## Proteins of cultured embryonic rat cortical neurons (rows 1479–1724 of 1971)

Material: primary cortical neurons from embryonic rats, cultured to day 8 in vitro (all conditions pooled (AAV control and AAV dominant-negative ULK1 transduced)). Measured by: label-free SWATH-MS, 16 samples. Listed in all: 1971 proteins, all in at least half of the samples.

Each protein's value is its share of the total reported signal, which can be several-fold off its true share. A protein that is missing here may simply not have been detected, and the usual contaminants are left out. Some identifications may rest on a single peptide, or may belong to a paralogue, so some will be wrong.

  Elavl1 [47 ppm]
  Nherf1 [47 ppm]
  Dek [47 ppm]
  Lsm12 [47 ppm]
  Myo18a [47 ppm]
  Plgrkt [46 ppm]
  Ptdss1 [46 ppm]
  Fads2 [46 ppm]
  Anxa5 [46 ppm]
  Srp54 [46 ppm]
  Ptbp1 [45 ppm]
  Gabarapl2 [45 ppm]
  Gabbr1 [45 ppm]
  Vkorc1 [45 ppm]
  Timm50 [45 ppm]
  Cnn3 [45 ppm]
  Romo1 [45 ppm]
  Lypla1 [45 ppm]
  Fam169a [45 ppm]
  Dnm1 [45 ppm]
  Cdv3 [45 ppm]
  Chmp7 [45 ppm]
  Fhl1 [44 ppm]
  Acyp2 [44 ppm]
  Ndufa12 [44 ppm]
  Gbas [44 ppm]
  Ephx1 [44 ppm]
  Rnf2 [44 ppm]
  Pdcl3 [44 ppm]
  LOC100362366 [44 ppm]
  Txndc17 [43 ppm]
  Slc12a5 [43 ppm]
  Arpc5l [43 ppm]
  Btf3 [43 ppm]
  Oxsr1 [43 ppm]
  Cdc42bpb [43 ppm]
  Mblac2 [43 ppm]
  Prkag2 [43 ppm]
  Ggt7 [43 ppm]
  Nt5c3a [43 ppm]
  Zfp638 [43 ppm]
  C2cd2l [42 ppm]
  Faf1 [42 ppm]
  Chd4 [42 ppm]
  Pdxdc1 [42 ppm]
  Abi2 [42 ppm]
  Nmral1 [42 ppm]
  Blvrb [42 ppm]
  Cd99l2 [42 ppm]
  Umps [42 ppm]
  Mmgt1 [42 ppm]
  Cyb5a [42 ppm]
  Apmap [41 ppm]
  Crkl [41 ppm]
  Prkce [41 ppm]
  Ptpn23 [41 ppm]
  Gaa [41 ppm]
  Rabggtb [41 ppm]
  Uba3 [41 ppm]
  Epha5 [41 ppm]
  Ttyh1 [41 ppm]
  Clns1a [41 ppm]
  Pdk1 [41 ppm]
  Nutf2 [41 ppm]
  Gtpbp1 [41 ppm]
  Epn1 [40 ppm]
  Mt-cyb [40 ppm]
  Iars [40 ppm]
  Lsm8 [40 ppm]
  Iars2 [40 ppm]
  App [40 ppm]
  Lypla2 [40 ppm]
  Actl6a [39 ppm]
  Snrpa1 [39 ppm]
  Atl2 [39 ppm]
  LOC102553386 [39 ppm]
  Cadm4 [39 ppm]
  Lsm2 [39 ppm]
  Aldh1l2 [39 ppm]
  Zfp238 [39 ppm]
  Tenm2 [39 ppm]
  Tmem109 [39 ppm]
  Homer1 [39 ppm]
  Amz2 [39 ppm]
  Mff [39 ppm]
  Thumpd1 [38 ppm]
  Pak2 [38 ppm]
  Srp14 [38 ppm]
  Sgpl1 [38 ppm]
  Mthfd1 [38 ppm]
  Diablo [38 ppm]
  Anxa6 [38 ppm]
  Msi2 [38 ppm]
  Gclm [38 ppm]
  Vcpip1 [37 ppm]
  Cstb [37 ppm]
  Hook3 [37 ppm]
  Exoc3 [37 ppm]
  Ncln [37 ppm]
  Ogt [37 ppm]
  Nectin1 [37 ppm]
  Nadk2 [37 ppm]
  Tbc1d10b [37 ppm]
  Slc1a2 [36 ppm]
  Stard3nl [36 ppm]
  Taok1 [36 ppm]
  Qars1 [36 ppm]
  Mt-nd3 [36 ppm]
  Slc27a1 [36 ppm]
  Snrpc [36 ppm]
  Ipo9 [36 ppm]
  Robo1 [36 ppm]
  Mbd3 [36 ppm]
  Custos [35 ppm]
  Rab33a [35 ppm]
  Tnik [35 ppm]
  Hibch [35 ppm]
  Rgma [35 ppm]
  Atg3 [35 ppm]
  Dusp3 [35 ppm]
  Nsg2 [35 ppm]
  Larp4b [35 ppm]
  Mapk1 [35 ppm]
  Emc3 [35 ppm]
  Luc7l2 [35 ppm]
  Dscr3 [35 ppm]
  Ncbp1 [35 ppm]
  Snx12 [35 ppm]
  Ube2r2 [34 ppm]
  Clic4 [34 ppm]
  Gabrb3 [34 ppm]
  Ppm1a [34 ppm]
  Pdk3 [34 ppm]
  Rdh14 [34 ppm]
  Emc7 [34 ppm]
  Tmed2 [34 ppm]
  Usp47 [34 ppm]
  LOC100912618 [34 ppm]
  Mt1m [34 ppm]
  Acp2 [34 ppm]
  Naa15 [34 ppm]
  Nudcd2 [34 ppm]
  Wdr13 [34 ppm]
  Cadps [33 ppm]
  Rpl6 [33 ppm]
  Nrbp1 [33 ppm]
  Diras1 [33 ppm]
  Hist2h2be [33 ppm]
  Cstf2 [33 ppm]
  Rogdi [33 ppm]
  Ccdc58 [33 ppm]
  Agps [32 ppm]
  Sar1b [32 ppm]
  Trio [32 ppm]
  Rapgef2 [32 ppm]
  Gtf2a1 [32 ppm]
  Fdxr [32 ppm]
  Arf6 [32 ppm]
  Emc4 [32 ppm]
  LOC100910017 [32 ppm]
  Cdc23 [31 ppm]
  Chid1 [31 ppm]
  Emd [31 ppm]
  Fkbp8 [31 ppm]
  Mlec [31 ppm]
  Mcts1 [31 ppm]
  Lrrc40 [31 ppm]
  Atp9a [31 ppm]
  Acot9 [31 ppm]
  Mtx2 [31 ppm]
  Cul2 [31 ppm]
  Psd [31 ppm]
  Fam89b [31 ppm]
  Cmip [31 ppm]
  Lamtor5 [31 ppm]
  Eif2a [31 ppm]
  Nfib [30 ppm]
  Impdh1 [30 ppm]
  Baiap2 [30 ppm]
  Pitpnb [30 ppm]
  Vti1b [30 ppm]
  Ythdf2 [30 ppm]
  Grm3 [30 ppm]
  Wdr11 [29 ppm]
  Eif3h [29 ppm]
  Acsbg1 [29 ppm]
  Rab8a [29 ppm]
  S100b [29 ppm]
  Tpd52 [29 ppm]
  Igf2r [29 ppm]
  Bri3bp [29 ppm]
  Sdcbp [29 ppm]
  Srrm2 [29 ppm]
  Tceal6 [29 ppm]
  Coro2b [28 ppm]
  Wbp11 [28 ppm]
  Camsap2 [28 ppm]
  Copz1 [28 ppm]
  Gna11 [28 ppm]
  Dnajc10 [28 ppm]
  Sf3b6 [28 ppm]
  Ktn1 [27 ppm]
  Dock3 [27 ppm]
  Pura [27 ppm]
  Cstf3 [27 ppm]
  Nt5c2 [27 ppm]
  Ppp4c [27 ppm]
  Hmgcl [27 ppm]
  Pigk [27 ppm]
  Ngef [27 ppm]
  Ddi2 [26 ppm]
  Ppp4r3a [26 ppm]
  Ehbp1 [26 ppm]
  Lsm14a [26 ppm]
  Limch1 [26 ppm]
  RragB [26 ppm]
  Dynll1 [26 ppm]
  Pelp1 [26 ppm]
  Eif2b3 [26 ppm]
  Nsg1 [25 ppm]
  Grn [25 ppm]
  Trip12 [25 ppm]
  Nacad [25 ppm]
  Creld1 [25 ppm]
  Mthfd1l [25 ppm]
  Ndufb9 [25 ppm]
  Psd3 [25 ppm]
  Prkaca [25 ppm]
  Tnc [25 ppm]
  Gatm [24 ppm]
  Gmds [24 ppm]
  Etfdh [24 ppm]
  Tm9sf4 [24 ppm]
  Reep2 [24 ppm]
  Mecp2 [24 ppm]
  Tbpl1 [24 ppm]
  Cul1 [24 ppm]
  Stam [24 ppm]
  Chp1 [24 ppm]
  Galns [24 ppm]
  Ppa2 [24 ppm]
  Mrpl53 [23 ppm]
  Sez6l2 [23 ppm]
  Nectin2 [23 ppm]
  Ssu72 [23 ppm]
  Bclaf1 [23 ppm]